== glycogenin-1 isoform X2 (XP_020925256.1), Sus scrofa ==

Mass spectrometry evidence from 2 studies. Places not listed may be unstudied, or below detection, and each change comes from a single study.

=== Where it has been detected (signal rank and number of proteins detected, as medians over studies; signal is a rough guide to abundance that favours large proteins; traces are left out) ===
- triceps brachii muscle  rank 180 of 950 (1 study)
- biceps femoris muscle  rank 180 of 910 (1 study)
- skeletal muscle  rank 360 of 1800 (2 studies, 280 to 450)
- heart  rank 370 of 1300 (2 studies, 340 to 410)
- skeletal muscle (upper arm)  rank 480 of 1600 (1 study)
- skeletal muscle (thigh)  rank 500 of 1700 (1 study)

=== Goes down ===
- DMD exon 52 deletion vs wild type, younger than 1 week, in skeletal muscle of domestic pigs: 2× (n=4)